Gallus gallus PEX13 (Peroxin-13)

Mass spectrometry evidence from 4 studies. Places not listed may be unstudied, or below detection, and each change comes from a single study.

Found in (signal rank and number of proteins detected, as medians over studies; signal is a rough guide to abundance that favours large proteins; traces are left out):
- midbrain [no. 2800 of 5800 (1 study)]
- liver [no. 3600 of 5300 (1 study)]
- DT40 cells [no. 4300 of 6100 (1 study)]

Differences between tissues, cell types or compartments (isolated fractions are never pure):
- Gallus gallus embryo cells; migrasomes (collagen) vs cell body: 1.8× higher (n=3)